Thermoneutral versus standard housing in male mouse liver on a fast food-mimicking diet

Male mice on a fast food-mimicking diet were housed for 16 weeks at either 30 °C, which is thermoneutral for mice, or at standard 22 °C, where they must generate heat. The study proposes that ambient temperature controls how fast diet-induced fatty liver progresses.

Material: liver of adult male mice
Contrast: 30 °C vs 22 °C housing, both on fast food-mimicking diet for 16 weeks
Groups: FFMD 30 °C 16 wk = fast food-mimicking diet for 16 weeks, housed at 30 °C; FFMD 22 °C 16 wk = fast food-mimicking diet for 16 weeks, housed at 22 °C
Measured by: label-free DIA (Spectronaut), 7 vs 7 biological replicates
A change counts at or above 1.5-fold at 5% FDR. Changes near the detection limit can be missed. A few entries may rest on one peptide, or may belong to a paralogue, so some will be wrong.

Of 5990 proteins compared, 7 were higher and none lower in “FFMD 30 °C 16 wk” than in “FFMD 22 °C 16 wk”.

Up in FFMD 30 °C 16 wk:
{"gene": "Ugt1a2", "fold": "4.6×", "replicates agreeing": "7/7"}
{"gene": "Fdps", "fold": "3.5×", "replicates agreeing": "7/7"}
{"gene": "Acacb", "fold": "2.5×", "replicates agreeing": "7/7"}
{"gene": "Fasn", "fold": "2.1×", "replicates agreeing": "7/7"}
{"gene": "Acly", "fold": "2.1×", "replicates agreeing": "7/7"}
{"gene": "Plin2", "fold": "2×", "replicates agreeing": "7/7"}
{"gene": "Acss2", "fold": "1.7×", "replicates agreeing": "7/7"}

Enzymes of de novo lipogenesis (Acly, Acss2, Acacb, Fasn) and the lipid-droplet protein perilipin-2 are higher at thermoneutrality. This fits greater fat synthesis and storage in the liver when less energy goes to heat production.